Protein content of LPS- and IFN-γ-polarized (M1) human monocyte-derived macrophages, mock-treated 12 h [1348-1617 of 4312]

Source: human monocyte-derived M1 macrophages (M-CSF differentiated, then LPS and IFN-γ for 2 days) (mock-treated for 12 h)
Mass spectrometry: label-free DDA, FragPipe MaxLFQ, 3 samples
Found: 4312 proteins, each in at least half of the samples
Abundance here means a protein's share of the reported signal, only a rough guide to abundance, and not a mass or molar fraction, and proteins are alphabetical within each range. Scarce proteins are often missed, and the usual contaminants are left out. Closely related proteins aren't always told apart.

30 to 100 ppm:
symbol	accession	protein
ABCF1	Q8NE71	ATP-binding cassette sub-family F member 1
ACBD5	Q5T8D3	Acyl-CoA-binding domain-containing protein 5
ACLY	P53396	ATP-citrate synthase
ACOX3	O15254	Peroxisomal acyl-coenzyme A oxidase 3
ADA	P00813	Adenosine deaminase
ADAM10	O14672	Disintegrin and metalloproteinase domain-containing protein 10
AGTRAP	Q6RW13	Type-1 angiotensin II receptor-associated protein
AIMP1	Q12904	Aminoacyl tRNA synthase complex-interacting multifunctional protein 1
ALCAM	Q13740	CD166 antigen
ALDH3B1	P43353	Aldehyde dehydrogenase family 3 member B1
AP1M1	Q9BXS5	AP-1 complex subunit mu-1
AP2A2	O94973	AP-2 complex subunit alpha-2
APEH	P13798	Acylamino-acid-releasing enzyme
APOBEC3A	P31941	DNA dC->dU-editing enzyme APOBEC-3A
APRT	P07741	Adenine phosphoribosyltransferase
ARCN1	P48444	Coatomer subunit delta
ARHGEF1	Q92888	Rho guanine nucleotide exchange factor 1
ARSB	P15848	Arylsulfatase B
ATAD3A	Q9NVI7	ATPase family AAA domain-containing protein 3A
ATG7	O95352	Ubiquitin-like modifier-activating enzyme ATG7
ATP13A1	Q9HD20	Endoplasmic reticulum transmembrane helix translocase
ATP2A3	Q93084	Sarcoplasmic/endoplasmic reticulum calcium ATPase 3
ATP5ME	P56385	ATP synthase F(0) complex subunit e, mitochondrial
ATP6AP2	O75787	Renin receptor
AUP1	Q9Y679	Lipid droplet-regulating VLDL assembly factor AUP1
AZU1	P20160	Azurocidin
BCKDK	O14874	Branched-chain alpha-ketoacid dehydrogenase kinase
BPNT2	Q9NX62	Golgi-resident adenosine 3',5'-bisphosphate 3'-phosphatase
CAPN2	P17655	Calpain-2 catalytic subunit
CAST	P20810	Calpastatin
CCDC43	Q96MW1	Coiled-coil domain-containing protein 43
CCDC88A	Q3V6T2	Girdin
CCR7	P32248	C-C chemokine receptor type 7
CCRL2	O00421	C-C chemokine receptor-like 2
CD151	P48509	CD151 antigen
CD84	Q9UIB8	SLAM family member 5
CDC37	Q16543	Hsp90 co-chaperone Cdc37
CDC5L	Q99459	Cell division cycle 5-like protein
CDIPT	O14735	CDP-diacylglycerol--inositol 3-phosphatidyltransferase
CDV3	Q9UKY7	Protein CDV3 homolog
CEBPZ	Q03701	CCAAT/enhancer-binding protein zeta
CHCHD4	Q8N4Q1	Mitochondrial intermembrane space import and assembly protein 40
CHID1	Q9BWS9	Chitinase domain-containing protein 1
CKAP5	Q14008	Cytoskeleton-associated protein 5
CLN5	O75503	Bis(monoacylglycero)phosphate synthase CLN5
CLU	P10909	Clusterin
CMPK1	P30085	UMP-CMP kinase
COPE	O14579	Coatomer subunit epsilon
COPS2	P61201	COP9 signalosome complex subunit 2
CORO7	P57737	Coronin-7
COX20	Q5RI15	Cytochrome c oxidase assembly protein COX20, mitochondrial
CPOX	P36551	Oxygen-dependent coproporphyrinogen-III oxidase, mitochondrial
CPSF2	Q9P2I0	Cleavage and polyadenylation specificity factor subunit 2
CPSF7	Q8N684	Cleavage and polyadenylation specificity factor subunit 7
CPVL	Q9H3G5	Probable serine carboxypeptidase CPVL
CTSK	P43235	Cathepsin K
DAZAP1	Q96EP5	DAZ-associated protein 1
DDRGK1	Q96HY6	DDRGK domain-containing protein 1
DDX1	Q92499	ATP-dependent RNA helicase DDX1
DIABLO	Q9NR28	Diablo IAP-binding mitochondrial protein
DKC1	O60832	H/ACA ribonucleoprotein complex subunit DKC1
DNAJC13	O75165	DnaJ homolog subfamily C member 13
DNPEP	Q9ULA0	Aspartyl aminopeptidase
DOCK2	Q92608	Dedicator of cytokinesis protein 2
DPM3	Q9P2X0	Dolichol-phosphate mannosyltransferase subunit 3
DPP7	Q9UHL4	Dipeptidyl peptidase 2
DUSP3	P51452	Dual specificity protein phosphatase 3
EEA1	Q15075	Early endosome antigen 1
EIF1AX	P47813	Eukaryotic translation initiation factor 1A, X-chromosomal
EIF2S1	P05198	Eukaryotic translation initiation factor 2 subunit 1
EIF2S2	P20042	Eukaryotic translation initiation factor 2 subunit 2
EIF3I	Q13347	Eukaryotic translation initiation factor 3 subunit I
EIF4E	P06730	Eukaryotic translation initiation factor 4E
EIF4G1	Q04637	Eukaryotic translation initiation factor 4 gamma 1
EMC2	Q15006	ER membrane protein complex subunit 2
ENPP4	Q9Y6X5	Bis(5'-adenosyl)-triphosphatase ENPP4
EPB41L2	O43491	Band 4.1-like protein 2
EPN1	Q9Y6I3	Epsin-1
ERAP2	Q6P179	Endoplasmic reticulum aminopeptidase 2
EVI2B	P34910	Protein EVI2B
EXOC4	Q96A65	Exocyst complex component 4
FAF2	Q96CS3	FAS-associated factor 2
FAHD1	Q6P587	Oxaloacetate tautomerase FAHD1, mitochondrial
FAM3C	Q92520	Protein FAM3C
FKBP8	Q14318	Peptidyl-prolyl cis-trans isomerase FKBP8
FLOT1	O75955	Flotillin-1
FUBP1	Q96AE4	Far upstream element-binding protein 1
FXN	Q16595	Frataxin, mitochondrial
GALNT2	Q10471	Polypeptide N-acetylgalactosaminyltransferase 2
GCN1	Q92616	Stalled ribosome sensor GCN1
GFM1	Q96RP9	Elongation factor G, mitochondrial
GGCT	O75223	Gamma-glutamylcyclotransferase
GIMAP1	Q8WWP7	GTPase IMAP family member 1
GLO1	Q04760	Lactoylglutathione lyase
GLOD4	Q9HC38	Glyoxalase domain-containing protein 4
GNAQ	P50148	Guanine nucleotide-binding protein G(q) subunit alpha
GNAS	P63092	Guanine nucleotide-binding protein G(s) subunit alpha isoforms short
GOLGA4	Q13439	Golgin subfamily A member 4
GORASP2	Q9H8Y8	Golgi reassembly-stacking protein 2
GOSR2	O14653	Golgi SNAP receptor complex member 2
GRHPR	Q9UBQ7	Glyoxylate reductase/hydroxypyruvate reductase
GSPT1	P15170	Eukaryotic peptide chain release factor GTP-binding subunit ERF3A
GUSB	P08236	Beta-glucuronidase
HDHD3	Q9BSH5	Haloacid dehalogenase-like hydrolase domain-containing protein 3
HDLBP	Q00341	Vigilin
HIBCH	Q6NVY1	3-hydroxyisobutyryl-CoA hydrolase, mitochondrial
HINT2	Q9BX68	Adenosine 5'-monophosphoramidase HINT2
HMGN1	P05114	Non-histone chromosomal protein HMG-14
HMOX1	P09601	Heme oxygenase 1
HPRT1	P00492	Hypoxanthine-guanine phosphoribosyltransferase
HSDL2	Q6YN16	Hydroxysteroid dehydrogenase-like protein 2
HSPH1	Q92598	Heat shock protein 105 kDa
HYCC2	Q8IXS8	Hyccin 2
IFITM3	Q01628	Interferon-induced transmembrane protein 3
IMPDH2	P12268	Inosine-5'-monophosphate dehydrogenase 2
ISG20	Q96AZ6	Interferon-stimulated gene 20 kDa protein
IST1	P53990	IST1 homolog
KDSR	Q06136	3-ketodihydrosphingosine reductase
LBR	Q14739	Delta(14)-sterol reductase LBR
LGALS3BP	Q08380	Galectin-3-binding protein
LPCAT3	Q6P1A2	Lysophospholipid acyltransferase 5
LPP	Q93052	Lipoma-preferred partner
LRCH1	Q9Y2L9	Leucine-rich repeat and calponin homology domain-containing protein 1
LSM3	P62310	U6 snRNA-associated Sm-like protein LSm3
LY75	O60449	Lymphocyte antigen 75
MACF1	Q9UPN3	Microtubule-actin cross-linking factor 1, isoforms 1/2/3/4/5
MAN1B1	Q9UKM7	Endoplasmic reticulum mannosyl-oligosaccharide 1,2-alpha-mannosidase
MAPK1	P28482	Mitogen-activated protein kinase 1
MAPRE2	Q15555	Microtubule-associated protein RP/EB family member 2
MCCC2	Q9HCC0	Methylcrotonoyl-CoA carboxylase beta chain, mitochondrial
MMP14	P50281	Matrix metalloproteinase-14
MMUT	P22033	Methylmalonyl-CoA mutase, mitochondrial
MREG	Q8N565	Melanoregulin
MRPL12	P52815	Large ribosomal subunit protein bL12m
MTAP	Q13126	S-methyl-5'-thioadenosine phosphorylase
MYO1E	Q12965	Unconventional myosin-Ie
NADK	O95544	NAD kinase
NAPG	Q99747	Gamma-soluble NSF attachment protein
NCF4	Q15080	Neutrophil cytosol factor 4
NCKAP1L	P55160	Nck-associated protein 1-like
NDUFAF2	Q8N183	NADH dehydrogenase [ubiquinone] 1 alpha subcomplex assembly factor 2
NDUFB3	O43676	NADH dehydrogenase [ubiquinone] 1 beta subcomplex subunit 3
NDUFB5	O43674	NADH dehydrogenase [ubiquinone] 1 beta subcomplex subunit 5, mitochondrial
NDUFC2	O95298	NADH dehydrogenase [ubiquinone] 1 subunit C2
NDUFS8	O00217	NADH dehydrogenase [ubiquinone] iron-sulfur protein 8, mitochondrial
NFAM1	Q8NET5	NFAT activation molecule 1
NOP58	Q9Y2X3	Nucleolar protein 58
NPEPPS	P55786	Puromycin-sensitive aminopeptidase
NPL	Q9BXD5	N-acetylneuraminate lyase
NSDHL	Q15738	Sterol-4-alpha-carboxylate 3-dehydrogenase, decarboxylating
NSFL1C	Q9UNZ2	NSFL1 cofactor p47
NUCB2	P80303	Nucleobindin-2
NUCKS1	Q9H1E3	Nuclear ubiquitous casein and cyclin-dependent kinase substrate 1
NUP62	P37198	Nuclear pore glycoprotein p62
OTUB1	Q96FW1	Ubiquitin thioesterase OTUB1
P4HA1	P13674	Prolyl 4-hydroxylase subunit alpha-1
PA2G4	Q9UQ80	Proliferation-associated protein 2G4
PABPN1	Q86U42	Polyadenylate-binding protein 2
PAFAH1B1	P43034	Platelet-activating factor acetylhydrolase IB subunit beta
PAFAH1B2	P68402	Platelet-activating factor acetylhydrolase IB subunit alpha2
PARP14	Q460N5	Protein mono-ADP-ribosyltransferase PARP14
PARVB	Q9HBI1	Beta-parvin
PCMT1	P22061	Protein-L-isoaspartate(D-aspartate) O-methyltransferase
PCYOX1	Q9UHG3	Prenylcysteine oxidase 1
PDCD6	O75340	Programmed cell death protein 6
PDE12	Q6L8Q7	2',5'-phosphodiesterase 12
PDIA5	Q14554	Protein disulfide-isomerase A5
PDXDC1	Q6P996	Pyridoxal-dependent decarboxylase domain-containing protein 1
PEX11B	O96011	Peroxisomal membrane protein 11B
PFKP	Q01813	ATP-dependent 6-phosphofructokinase, platelet type
PGM2	Q96G03	Phosphopentomutase
PIP4P1	Q86T03	Type 1 phosphatidylinositol 4,5-bisphosphate 4-phosphatase
PLRG1	O43660	Pleiotropic regulator 1
PNN	Q9H307	Pinin
PNP	P00491	Purine nucleoside phosphorylase
PPP1R7	Q15435	Protein phosphatase 1 regulatory subunit 7
PPP1R9B	Q96SB3	Neurabin-2
PREX1	Q8TCU6	Phosphatidylinositol 3,4,5-trisphosphate-dependent Rac exchanger 1 protein
PRKACA	P17612	cAMP-dependent protein kinase catalytic subunit alpha
PRKAR2A	P13861	cAMP-dependent protein kinase type II-alpha regulatory subunit
PRKCD	Q05655	Protein kinase C delta type
PRPF8	Q6P2Q9	Pre-mRNA-processing-splicing factor 8
PRXL2A	Q9BRX8	Peroxiredoxin-like 2A
PSMB6	P28072	Proteasome subunit beta type-6
PSMD12	O00232	26S proteasome non-ATPase regulatory subunit 12
PSMD8	P48556	26S proteasome non-ATPase regulatory subunit 8
PYCARD	Q9ULZ3	Apoptosis-associated speck-like protein containing a CARD
RAB29	O14966	Ras-related protein Rab-7L1
RAB4A	P20338	Ras-related protein Rab-4A
RAB5B	P61020	Ras-related protein Rab-5B
RAD23B	P54727	UV excision repair protein RAD23 homolog B
RAD50	Q92878	DNA repair protein RAD50
RAP2C	Q9Y3L5	Ras-related protein Rap-2c
RETREG3	Q86VR2	Reticulophagy regulator 3
RHOT1	Q8IXI2	Mitochondrial Rho GTPase 1
RHOT2	Q8IXI1	Mitochondrial Rho GTPase 2
RINT1	Q6NUQ1	RAD50-interacting protein 1
RMC1	Q96DM3	Regulator of MON1-CCZ1 complex
RMDN1	Q96DB5	Regulator of microtubule dynamics protein 1
RNASET2	O00584	Ribonuclease T2
RNF213	Q63HN8	E3 ubiquitin-protein ligase RNF213
RNPEP	Q9H4A4	Aminopeptidase B
RNPS1	Q15287	RNA-binding protein with serine-rich domain 1
RPS27L	Q71UM5	Ribosomal protein eS27-like
RSL1D1	O76021	Ribosomal L1 domain-containing protein 1
RTCB	Q9Y3I0	RNA-splicing ligase RtcB homolog
RUFY1	Q96T51	RUN and FYVE domain-containing protein 1
SEC13	P55735	Protein SEC13 homolog
SELENOT	P62341	Thioredoxin reductase-like selenoprotein T
SEPTIN11	Q9NVA2	Septin-11
SEPTIN7	Q16181	Septin-7
SERBP1	Q8NC51	SERPINE1 mRNA-binding protein 1
SLC1A4	P43007	Neutral amino acid transporter A
SLC27A3	Q5K4L6	Long-chain fatty acid transport protein 3
SLC30A7	Q8NEW0	Zinc transporter 7
SLC35A4	L0R6Q1	SLC35A4 upstream open reading frame protein
SLC39A7	Q92504	Zinc transporter SLC39A7
SLC4A2	P04920	Anion exchange protein 2
SLC67A1	Q96BI1	Solute carrier family 67 member A1
SNRNP200	O75643	U5 small nuclear ribonucleoprotein 200 kDa helicase
SNRPA	P09012	U1 small nuclear ribonucleoprotein A
SNRPA1	P09661	U2 small nuclear ribonucleoprotein A'
SNRPE	P62304	Small nuclear ribonucleoprotein E
SNRPF	P62306	Small nuclear ribonucleoprotein F
SNTB2	Q13425	Beta-2-syntrophin
SNX2	O60749	Sorting nexin-2
SNX6	Q9UNH7	Sorting nexin-6
SOD1	P00441	Superoxide dismutase [Cu-Zn]
SORBS3	O60504	Vinexin
SRP72	O76094	Signal recognition particle subunit SRP72
SRPRA	P08240	Signal recognition particle receptor subunit alpha
SRSF9	Q13242	Serine/arginine-rich splicing factor 9
STK10	O94804	Serine/threonine-protein kinase 10
STK24	Q9Y6E0	Serine/threonine-protein kinase 24
STRAP	Q9Y3F4	Serine-threonine kinase receptor-associated protein
STRN	O43815	Striatin
STX8	Q9UNK0	Syntaxin-8
SUMO1	P63165	Small ubiquitin-related modifier 1
TBC1D9B	Q66K14	TBC1 domain family member 9B
TEX264	Q9Y6I9	Testis-expressed protein 264
TFAM	Q00059	Transcription factor A, mitochondrial
TGM2	P21980	Protein-glutamine gamma-glutamyltransferase 2
TMBIM6	P55061	Bax inhibitor 1
TMEM192	Q8IY95	Transmembrane protein 192
TMEM256	Q8N2U0	Transmembrane protein 256
TMEM38B	Q9NVV0	Trimeric intracellular cation channel type B
TMEM63A	O94886	Mechanosensitive cation channel TMEM63A
TMEM63B	Q5T3F8	Mechanosensitive cation channel TMEM63B
TOMM20	Q15388	Mitochondrial import receptor subunit TOM20 homolog
TOR1A	O14656	Torsin-1A
TPD52L2	O43399	Tumor protein D54
TPP2	P29144	Tripeptidyl-peptidase 2
TRAPPC3	O43617	Trafficking protein particle complex subunit 3
TRIM28	Q13263	Transcription intermediary factor 1-beta
TST	Q16762	Thiosulfate sulfurtransferase
TXN2	Q99757	Thioredoxin, mitochondrial
UNC93B1	Q9H1C4	Protein unc-93 homolog B1
USO1	O60763	General vesicular transport factor p115
USP5	P45974	Ubiquitin carboxyl-terminal hydrolase 5
USP9X	Q93008	Ubiquitin carboxyl-terminal hydrolase 9X
VARS1	P26640	Valine--tRNA ligase
VAV1	P15498	Proto-oncogene vav
VMA21	Q3ZAQ7	Vacuolar ATPase assembly integral membrane protein VMA21
VPS4B	O75351	Vacuolar protein sorting-associated protein 4B
VTI1B	Q9UEU0	Vesicle transport through interaction with t-SNAREs homolog 1B
WAS	P42768	Actin nucleation-promoting factor WAS
WASF2	Q9Y6W5	Actin-binding protein WASF2
WASHC2A	Q641Q2	WASH complex subunit 2A
XPNPEP1	Q9NQW7	Xaa-Pro aminopeptidase 1
YWHAH	Q04917	14-3-3 protein eta